## Equus caballus PRMT1 (type I protein arginine methyltransferase) [A0A3Q2H1I0]

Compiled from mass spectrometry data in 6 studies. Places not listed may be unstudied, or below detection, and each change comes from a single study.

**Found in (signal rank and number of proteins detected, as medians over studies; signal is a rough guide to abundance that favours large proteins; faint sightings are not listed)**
myofibroblasts — #320 of 3200 (1 study)
superficial digital flexor tendon — #1000 of 4600 (1 study)
common digital extensor tendon — #1100 of 3800 (1 study)
deep digital flexor tendon — #1300 of 3900 (1 study)
endometrium — #970 of 2000 (1 study)
articular cartilage — #1400 of 3000 (1 study)
right atrium — #2100 of 3900 (2 studies, 1900 to 2400)
left ventricle — #1800 of 2700 (1 study)
left atrium — #2500 of 3800 (2 studies, 1900 to 3000)
right ventricle — #3100 of 4600 (1 study)